CLPB Mitochondrial disaggregase in Bos taurus [Q5E9N5]

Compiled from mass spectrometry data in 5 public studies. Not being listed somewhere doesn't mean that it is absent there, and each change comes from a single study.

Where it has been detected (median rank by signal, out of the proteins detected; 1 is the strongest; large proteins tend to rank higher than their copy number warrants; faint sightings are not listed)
- sperm | #800 of 2500 (1 study)
- arcuate nucleus | #1800 of 4300 (1 study)
- kidney | #2000 of 5200 (1 study)
- MDBK cells | #1900 of 3100 (1 study)
- MDBK cells (Bos taurus with Caprine alphaherpesvirus 1) | #1900 of 3100 (1 study)

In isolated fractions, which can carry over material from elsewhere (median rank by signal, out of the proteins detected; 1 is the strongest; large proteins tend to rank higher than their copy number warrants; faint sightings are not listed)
- heart, mitochondria | #910 of 3500 (1 study)